**Smndc1 – Survival of motor neuron-related-splicing factor 30 in Mus musculus**

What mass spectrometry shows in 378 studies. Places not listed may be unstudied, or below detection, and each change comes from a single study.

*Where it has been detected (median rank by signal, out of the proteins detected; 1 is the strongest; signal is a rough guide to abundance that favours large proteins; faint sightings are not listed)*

bone marrow inflammatory monocytes | no. 960 of 6700 (1 study)
cancer-associated fibroblasts | no. 990 of 5500 (1 study)
renal proximal tubule cells | no. 640 of 2000 (1 study)
pancreatic cancer organoids | no. 1100 of 5100 (1 study)
lung adenocarcinoma cells | no. 1100 of 5500 (1 study)
CGR8 cells | no. 1200 of 6000 (1 study)
preCFU-E bone marrow progenitors | no. 1100 of 4400 (1 study)
hematopoietic progenitor cells | no. 1300 of 6600 (1 study)
pancreatic cancer cells | no. 1400 of 7100 (1 study)
pluripotent stem cells | no. 1400 of 7000 (1 study)
blastocyst | no. 1100 of 4400 (3 studies, 890 to 1700)
inhibitory forebrain neurons | no. 1100 of 3800 (1 study)
pre-B cells | no. 970 of 3000 (2 studies, 800 to 1100)
large intestine | no. 1500 of 7300 (1 study)
neuroblastoma tumor | no. 1600 of 8200 (2 studies)
marginal zone B cells | no. 1300 of 4900 (1 study)
splenic marginal zone B cells | no. 1300 of 4900 (1 study)
CD8+ T cells | no. 1500 of 6500 (14 studies, middle half 1200 to 1900)
blood progenitor cells | no. 1700 of 8300 (1 study)
CD4+ T cells | no. 1600 of 6600 (8 studies, middle half 1300 to 2000)
T cells | no. 1500 of 6100 (3 studies, 1000 to 2000)
IMG microglial cells | no. 1700 of 7700 (2 studies, 1200 to 2300)
embryo | no. 1500 of 5400 (2 studies, 1200 to 1700)
preMegE bone marrow progenitors | no. 1300 of 4200 (1 study)
embryonic stem cells | no. 1400 of 5000 (25 studies, middle half 1100 to 1800)
microglia | no. 1600 of 6000 (9 studies, middle half 1300 to 3000)
naive CD4+ T cells | no. 1200 of 3500 (2 studies, 850 to 1600)
BV-2 cells | no. 1600 of 6200 (3 studies, 950 to 1600)
thymus | no. 1800 of 7800 (3 studies, 1700 to 2100)
pancreatic epithelial cells | no. 1600 of 5400 (1 study)
induced regulatory T cells | no. 1300 of 3800 (1 study)
hematopoietic stem cells | no. 1600 of 5100 (2 studies, 1000 to 2100)
head | no. 1700 of 5800 (1 study)
gonadal adipose tissue | no. 1800 of 6400 (1 study)
spleen B cells | no. 1700 of 5900 (2 studies, 1400 to 2000)
small intestine | no. 1600 of 5200 (1 study)
mammary tumor cells | no. 1200 of 2800 (2 studies, 950 to 1500)
B cells | no. 1800 of 6000 (3 studies, 1300 to 3500)
Th17 cells | no. 1600 of 4600 (2 studies, 1400 to 1700)
activated B cells | no. 2100 of 7800 (2 studies, 1400 to 2700)
spermatogonia | no. 1800 of 5900 (2 studies, 1600 to 2000)
mIMCD-3 cells | no. 1700 of 5100 (2 studies, 1400 to 2000)
retina | no. 1600 of 4500 (7 studies, 760 to 2200)
gastruloids | no. 1700 of 5000 (1 study)
colon epithelial cells | no. 2000 of 6800 (3 studies, 1400 to 3400)
peritoneal macrophages | no. 2000 of 6800 (1 study)
retinal progenitor cells | no. 1600 of 4700 (1 study)
neural retina | no. 1900 of 6200 (2 studies, 1600 to 2300)
RIL-175 cells | no. 1100 of 1900 (1 study)
spermatocytes | no. 2000 of 7000 (1 study)
spinal cord stem cell cultures | no. 2100 of 7700 (1 study)
B16-F10 cells | no. 2100 of 7400 (1 study)
somites | no. 2200 of 7500 (1 study)
posterior presomitic mesoderm | no. 2200 of 7400 (1 study)
naive CD8+ T cells | no. 1700 of 4700 (2 studies, 1500 to 2000)
Hoxb8 progenitor cells | no. 1800 of 4800 (1 study)
C2C12 myoblasts | no. 1100 of 1700 (1 study)
tenocytes | no. 2000 of 6200 (1 study)
small cell lung cancer cells | no. 1900 of 5700 (1 study)
Neuro-2a cells | no. 2100 of 6900 (3 studies, 1900 to 2900)
activated splenocytes | no. 1800 of 5000 (1 study)
forebrain excitatory neurons | no. 1800 of 4700 (1 study)
splenic CD4+ T cells | no. 1100 of 1700 (1 study)
cytotoxic T cells | no. 2100 of 6600 (5 studies, 1500 to 2400)
Ba/F3 cells | no. 1800 of 4900 (3 studies, 1500 to 2500)
RAW264.7 cells | no. 1900 of 5100 (4 studies, 1100 to 2600)
anterior presomitic mesoderm | no. 2300 of 7500 (1 study)
AML cells | no. 2000 of 5600 (1 study)
ovary | no. 2200 of 6900 (2 studies, 1900 to 2500)
cultured microglia | no. 2300 of 7000 (1 study)
muscle stem cells | no. 2100 of 5900 (2 studies, 2000 to 2200)
natural killer cells | no. 1900 of 4600 (2 studies, 1600 to 2200)
colon epithelium (Mus musculus with Citrobacter rodentium) | no. 2200 of 6300 (1 study)
kidney medullary cells | no. 1800 of 4200 (1 study)
NIH-3T3 cells | no. 2000 of 5300 (6 studies, 850 to 2600)
late 2-cell embryo | no. 2000 of 5200 (2 studies, 1900 to 2200)
LLC cells | no. 2100 of 5500 (1 study)
neural stem cells | no. 1800 of 4000 (3 studies, 960 to 2200)
femur | no. 2200 of 6200 (1 study)
lymph node T cells | no. 2400 of 7000 (1 study)
embryo head | no. 2500 of 7400 (1 study)
bone marrow pro/pre-B cells | no. 1900 of 4200 (1 study)
GT1-7 cells | no. 1900 of 4200 (1 study)
embryonic fibroblasts | no. 2400 of 6400 (20 studies, middle half 2100 to 2700)
spleen T cells | no. 1700 of 3300 (1 study)
round spermatids | no. 2300 of 6100 (2 studies, 2200 to 2400)
neocortex | no. 2100 of 5100 (1 study)
BMA3.1A7 cells | no. 2200 of 5500 (1 study)
MutuDC cells | no. 2400 of 6400 (1 study)
NCU10K cells | no. 1800 of 3600 (1 study)
late 1-cell embryo | no. 2200 of 5200 (2 studies, 2000 to 2400)
lineage-negative bone marrow cells | no. 1900 of 4000 (1 study)
cortical neurons | no. 2300 of 6000 (5 studies, 1900 to 3500)
glomerulus | no. 2400 of 6300 (3 studies, 2300 to 4400)
MIN6 cells | no. 2800 of 8300 (1 study)
MEF cells | no. 2200 of 5100 (1 study)
MPC3 cells | no. 1600 of 2500 (1 study)
MII oocytes | no. 2300 of 5200 (2 studies, 1700 to 2800)
RAW264.7 cells (Mus musculus with Streptococcus suis) | no. 1700 of 2800 (1 study)
testis | no. 2700 of 7200 (5 studies, 2000 to 3600)
cerebellum | no. 2400 of 5700 (6 studies, 1700 to 3500)
Th2 cells | no. 2700 of 7200 (2 studies, 1100 to 4300)
macrophages | no. 2400 of 5500 (2 studies, 2000 to 2800)
intestinal organoids | no. 2400 of 5300 (2 studies)
AML12 cells | no. 2100 of 4100 (3 studies, 1500 to 2300)
MH22a cells | no. 2600 of 6300 (1 study)
jejunum | no. 2700 of 6700 (2 studies, 2400 to 3000)
skin fibroblasts | no. 2400 of 5400 (1 study)
fetal liver HSPCs | no. 2000 of 3800 (1 study)
bone marrow neutrophils | no. 2200 of 4200 (1 study)
forearm bone | no. 2700 of 6400 (1 study)
CLU177 cells | no. 2200 of 4100 (1 study)
forebrain | no. 2900 of 7600 (1 study)
Hepa 1-6 cells | no. 2600 of 6100 (2 studies, 1200 to 4100)
pelvis | no. 2600 of 6100 (1 study)
spleen | no. 2800 of 7000 (10 studies, middle half 2400 to 3200)
immortalized bone marrow-derived macrophages | no. 2300 of 4400 (5 studies, 1800 to 3400)
Pfa1 cells | no. 2200 of 4100 (1 study)
C2C12 cells | no. 2900 of 7200 (1 study)
dentate gyrus granule cell layer | no. 2100 of 3700 (1 study)
splenic red pulp macrophages | no. 2800 of 6400 (1 study)
peritoneal exudate cells | no. 2400 of 4700 (1 study)
E0771 cells | no. 2700 of 6000 (1 study)
cortical neurons (Mus musculus with West Nile virus) | no. 2500 of 4800 (1 study)
J774A.1 cells | no. 2700 of 5900 (1 study)
fibroblasts | no. 2800 of 6400 (2 studies, 1900 to 3800)
LM3 cells | no. 2700 of 5800 (1 study)
intestine | no. 3200 of 7800 (2 studies, 2600 to 3800)
muscle satellite cells | no. 1900 of 2700 (1 study)
bEnd.3 cells | no. 2700 of 5300 (2 studies, 2400 to 2900)
bone marrow monocytes | no. 2300 of 4100 (1 study)
embryonic cerebral cortex | no. 2900 of 6200 (2 studies, 2800 to 2900)
bone marrow | no. 3200 of 7600 (2 studies, 2400 to 4100)
bone marrow-derived macrophages | no. 3000 of 6300 (6 studies, 1800 to 4200)
glomerular endothelial cells | no. 2400 of 4000 (1 study)
γδT17 cells | no. 2900 of 6100 (1 study)
cortical GFP-negative cells | no. 2600 of 4700 (1 study)
blood basophils | no. 2300 of 3700 (1 study)
Hoxb8-derived macrophages | no. 2700 of 5100 (2 studies, 2600 to 2800)
colon | no. 3400 of 8200 (4 studies, 3300 to 5000)
Hoxb8-derived neutrophils | no. 2400 of 3900 (1 study)
activated CD4+ T cells | no. 2600 of 4400 (1 study)
kidney glomerulus | no. 3700 of 8800 (1 study)
alveolar type 2 cells | no. 2400 of 3700 (1 study)
astrocytes | no. 3300 of 6800 (2 studies, 2400 to 4200)
skeletal muscle | no. 3500 of 7500 (2 studies, 3200 to 3700)
ML-1 cells | no. 3400 of 7000 (1 study)
liver sinusoidal endothelial cells | no. 3300 of 6500 (1 study)
cecum | no. 2600 of 4200 (1 study)
subcutaneous white adipose tissue | no. 3400 of 7100 (2 studies, 1700 to 5100)
KP-1 cells | no. 2500 of 3600 (1 study)
peritoneal mast cells | no. 2800 of 4700 (1 study)
iKras PDAC cells | no. 2900 of 5100 (1 study)
mast cells | no. 3300 of 6600 (1 study)
lung | no. 3400 of 6800 (10 studies, middle half 2700 to 4200)
pancreatic islets | no. 3200 of 5700 (4 studies, 1800 to 3700)
lung tumor | no. 2800 of 4400 (1 study)
small intestine epithelium | no. 2800 of 4200 (2 studies, 2300 to 3400)
B16 cells | no. 3300 of 5600 (1 study)
cortex | no. 3600 of 6700 (1 study)
lung neutrophils | no. 2900 of 4200 (1 study)
lung fibroblasts | no. 3800 of 7100 (1 study)
paw skin | no. 3700 of 6900 (2 studies, 3500 to 4000)
pancreas | no. 3900 of 7400 (2 studies, 3400 to 4400)
cerebral cortex | no. 3800 of 6900 (4 studies, 3500 to 4800)
aorta | no. 3200 of 4800 (1 study)
liver | no. 3700 of 6500 (22 studies, middle half 2700 to 4400)
primary myoblasts | no. 3300 of 5000 (2 studies, 2600 to 4100)
brown adipose tissue | no. 3900 of 7000 (2 studies, 3000 to 4800)
stomach | no. 4200 of 7700 (3 studies, 2200 to 5200)
cardiac outflow tract | no. 3800 of 6200 (1 study)
podocytes | no. 4200 of 7400 (1 study)
glomeruli | no. 4800 of 9700 (1 study)
heart left ventricle | no. 3400 of 5000 (1 study)
kidney | no. 4200 of 7400 (7 studies, 1500 to 5200)
brain endothelial cells | no. 3600 of 5500 (1 study)
diaphragm | no. 3900 of 6100 (1 study)
brain | no. 4300 of 7500 (12 studies, middle half 3300 to 4800)
intestinal epithelial cells | no. 4300 of 7300 (1 study)
hippocampus | no. 4400 of 7300 (5 studies, 3700 to 5100)
blood myeloid cells | no. 3900 of 6000 (1 study)
hepatocytes | no. 4200 of 6600 (3 studies, 1100 to 4400)
striatum | no. 4800 of 8800 (1 study)
visceral adipose tissue | no. 4800 of 8700 (1 study)
ileum | no. 4200 of 6100 (1 study)
thalamus | no. 5200 of 8800 (1 study)
prefrontal cortex | no. 4400 of 6400 (1 study)
gonadal white adipocytes | no. 4900 of 7600 (1 study)
primary neurons | no. 5400 of 9200 (1 study)
hepatoma cells | no. 5200 of 8600 (1 study)
spinal cord macrophages | no. 5400 of 8400 (1 study)
subcutaneous adipose tissue | no. 5800 of 8700 (1 study)

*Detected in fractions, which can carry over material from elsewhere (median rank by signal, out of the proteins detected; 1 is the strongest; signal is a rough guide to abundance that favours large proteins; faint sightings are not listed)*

embryonic fibroblasts, chromatin gradient fraction 2 | no. 230 of 1900 (1 study)
pachytene/diplotene/diakinesis spermatocytes, chromatin | no. 440 of 2000 (1 study)
embryonic stem cells, chromatin | no. 580 of 3500 (5 studies, 110 to 700)
embryonic stem cells, acid-extracted histones | no. 340 of 1200 (1 study)
embryonic stem cells, nucleus | no. 700 of 4900 (2 studies, 680 to 720)
forebrain excitatory neurons, nucleus | no. 470 of 2100 (1 study)
pluripotent stem cells, chromatin | no. 810 of 5600 (1 study)
early differentiated embryonic stem cells, chromatin | no. 710 of 4200 (1 study)
C2C12 cells, nucleus | no. 920 of 5800 (1 study)
stem cells, chromatin | no. 920 of 4300 (1 study)
embryonic stem cells, nuclear extract | no. 900 of 3800 (1 study)
epiblast stem cells, chromatin | no. 950 of 4000 (1 study)

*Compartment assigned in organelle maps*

nucleus, non-chromatin | E14TG2a cells

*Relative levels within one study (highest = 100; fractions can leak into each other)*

blastocyst 100, morula 66, 8-cell embryo 56, MII oocytes 47, down to late 1-cell embryo 37
microglia 100, BV-2 cells 40, cultured microglia 17
kidney 100, liver 94, large intestine 87, subcutaneous white adipose tissue 83, down to heart 30
dorsal spinal cord 100, paw skin 16, sciatic nerve 11, dorsal root ganglion 8
fractions of neural stem cells: nucleus 100, cytosol 34, whole 34

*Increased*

blastocysts from C57BL/6J female x PWK/PhJ male mice, cultured in vitro from 8-cell embryos vs full-grown oocytes of C57BL/6J female mice; blastocyst vs full-grown oocyte: quantified only in Blastocyst (n=2)
mouse C3H10T1/2 cells; Acly shRNA knockdown vs control: 1.5x (n=3)
cultured early preimplantation embryos of mice; cycloheximide (9 h) vs untreated (9 h): 4x (n=2)
medium conditioned for 24 h by gonadal white adipose tissue adipocytes from high-fat-diet-fed mice; medium from Atg7 knockout adipocytes vs medium from wild type adipocytes, both on high-fat diet: 1.6x (n=4)
immortalized mouse macrophages (wild type); LPS (6 h) vs untreated: 3.5x (n=3)
immortalized mouse macrophages with CRISPR MARCKS knockout; LPS (6 h) vs untreated, in MARCKS knockout cells: 6.1x (n=3)
intestinal epithelial cells isolated from the colon of mice; wild-type Citrobacter rodentium infection vs uninfected: 1.9x (n=2)
distant normal liver tissue of mice with hepatocellular carcinoma; HCC recurrence vs no recurrence: 2.4x (n=7)
mouse MBEC4 brain microvascular endothelial cells; low arginine vs normal arginine medium, both with DMSO: 1.5x (n=3)
mouse NIH-3T3 fibroblasts; valinomycin vs vehicle: 1.6x (n=3)

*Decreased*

secreted proteins in concentrated culture supernatant of mouse 9091 pancreatic cancer cells; trametinib plus nintedanib (3 days) vs untreated: 2.3x (n=3)
B cells purified from lymph nodes of adult C57BL/6 mice; anti-CD40 + IL-4 (40 h) vs naive: 1.8x (n=3)
B cells purified from lymph nodes of adult C57BL/6 mice; anti-IgM + IL-4 (40 h) vs naive: 1.7x (n=3)
cytoplasmic fraction of bone marrow cells from INR leukemic mice co-cultured with bone marrow endothelial cells; Compound 27 Elovl1 inhibitor (5 days) vs vehicle: 1.6x (n=3)
primary CD4+ T cells from mice transduced with an empty vector; CD3/CD28 activation for 48 h vs non-stimulated, empty vector: 1.5x (n=4)
decellularized extracellular matrix of colon from mice; DSS colitis day 10 vs healthy: 3.3x (n=5)
EpCAM+ colonic epithelial cells sorted from distal colon of C57BL/6 mice; C. rodentium-attached vs non-attached cells, CRM12 infection at 6 dpi: 1.5x (n=3)
cultured mouse cells with mutant ZNG1 vs cultured mouse cells with wild-type ZNG1; ZNG1 mutant vs wild type, both with Beng50: 1.7x (n=4)
immortalized bone-marrow-derived macrophages from mice; transfected Kdo2-lipid A (1 ng/mL, 24 h) vs untreated: 2.2x (n=3)
immortalized bone-marrow-derived macrophages from mice; Pam3CSK4 priming then transfected lipid IVa vs untreated: 2.3x (n=3)
kidney of C57BL/6J mice; 4 weeks vs 1 week of age: 2.1x (n=10)
mouse NIH-3T3 fibroblasts; valinomycin with oleic acid vs valinomycin alone: quantified only in Valinomycin (n=3)
pancreatic islets of female mice; beta-cell Vps41 knockout vs floxed control: 1.7x (n=3)
primary hepatocytes isolated from liver of adult male C57BL/6NTac mice and 2D-cultured vs liver of adult male C57BL/6NTac mice; 24 h 2D culture of primary hepatocytes vs whole liver: 1.8x (n=8)
retinas of young adult C57BL/6J mice raised in the dark until P28 then in cyclic light; rd10 retinal degeneration vs wild type: 1.6x (n=6)
sciatic nerve of C57BL/6J mice; 14-week-old vs 4-week-old females: 1.5x (n=3)
flow-sorted splenic CD4+ T cells from Plasmodium chabaudi-infected mice at day 6 of infection; activated (CD11a-positive) vs control (CD11a-negative) CD4+ T cells, in wild-type mice: 1.5x (n=3)

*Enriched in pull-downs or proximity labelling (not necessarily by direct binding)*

alpha-TC1.6 mouse pancreatic alpha cells; SMNDC1 pull-down vs control pull-down: quantified only in SMNDC1 IP (n=2)
anti-HA pull-downs from mouse B3 pre-B cells; HA-IKZF1 wild-type pull-down vs control cells pull-down: 21x (n=3)
beta-TC3 mouse pancreatic beta cells; SMNDC1 pull-down vs control pull-down: quantified only in SMNDC1 IP (n=2)
anti-FLAG pull-downs from Eif4a2-knockout mouse embryonic stem cells; FLAG-Eif4a2 isoform 1 pull-down vs empty FLAG vector: 2.3x (n=3)
anti-FLAG pull-downs from crosslinked chromatin of mouse embryonic stem cells; Morc3-3xFLAG pull-down vs untagged control pull-down: quantified only in Morc3-FLAG (n=3)
ChIP pull-downs of crosslinked chromatin from mouse R1E embryonic stem cells; TRF2 ChIP vs IgG ChIP: quantified only in TRF2 ChIP (n=4)

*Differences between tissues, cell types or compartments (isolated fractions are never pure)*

Mus musculus; GFP-positive interneurons vs GFP-negative cells, both sham: 1.8x higher (n=6)
Mus musculus; dorsal spinal cord vs dorsal root ganglia: 12x higher (n=6)
Mus musculus nuclear extract; lung vs liver, ZT7: 1.5x lower (n=3)
mouse neural stem cells; nucleus vs whole cell input: 2.8x higher (n=4)
mouse neural stem cells; nucleus vs cytosol: 2.8x higher (n=4)
Mus musculus; sorted mast cells vs total peritoneal exudate cells: 2x lower (n=6)
Mus musculus; podocytes vs endothelial cells: 2.2x lower (n=5)
Mus musculus; outer nuclear layer vs photoreceptor segments, in control mice: 6.9x higher (n=6)
Mus musculus; thymus vs spleen: 1.6x lower (n=3)

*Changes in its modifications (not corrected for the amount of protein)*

S201 phosphorylation (Q8BGT7): mouse embryonic stem cells grown in SILAC medium; cisplatin (5 µM, 4 h) vs untreated: 1.6x lower (n=6)
S201 phosphorylation (Q8BGT7): mouse embryonic stem cells grown in SILAC medium; etoposide (0.5 µM, 4 h) vs untreated: 4.4x lower (n=2)